**Polar metabolites in cecal contents of 129S1/SvImJ mice: high-fat diet versus chow**

129S1/SvImJ mice were kept either on standard chow or, from 7 to 11 weeks of age, on a diet with 60% of calories from fat, and in this second group also drank plain water as an antibiotic placebo. Cecal contents were sampled after a 2-hour fast. HILIC LC-MS in negative ion mode detected organic acids, sugars, nucleotides and bile acids.

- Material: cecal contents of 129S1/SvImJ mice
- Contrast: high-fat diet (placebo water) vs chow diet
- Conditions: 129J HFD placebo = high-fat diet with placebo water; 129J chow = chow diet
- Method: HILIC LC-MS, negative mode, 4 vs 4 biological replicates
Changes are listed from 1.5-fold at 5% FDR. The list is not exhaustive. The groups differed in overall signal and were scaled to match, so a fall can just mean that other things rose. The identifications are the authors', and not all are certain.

Of 56 compounds tested, 6 were higher and 11 lower in “129J HFD placebo” than in “129J chow”.

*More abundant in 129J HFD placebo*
- Xanthurenic acid  58-fold
- Taurocholic acid  8.8-fold
- Taurodeoxycholic acid or Taurochenodeoxycholic acid  4.6-fold
- 3-Hydroxybenzoic acid  4-fold
- Glycocholic acid  2.9-fold
- Lactic acid  2.8-fold

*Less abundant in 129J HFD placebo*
- Fructose 6-phosphate  33-fold
- Gentisic acid  28-fold
- Lactose  6.4-fold
- Malic acid  4-fold
- Fumaric acid or Maleic acid  3.1-fold
- dTMP  2.9-fold
- Orotic acid  2.8-fold
- CMP  2.5-fold
- Inosine  2.4-fold
- Citric acid  2.3-fold
- Sorbitol  2.1-fold

Taurine- and glycine-conjugated bile acids (taurocholic, taurodeoxycholic or taurochenodeoxycholic, glycocholic) are higher on the high-fat diet, as is xanthurenic acid. Fructose 6-phosphate, gentisic acid, lactose and the TCA-cycle acids malate, fumarate and citrate are lower. The chow is grain-based while the high-fat diet is purified, so differences in fibre and plant compounds contribute alongside fat content.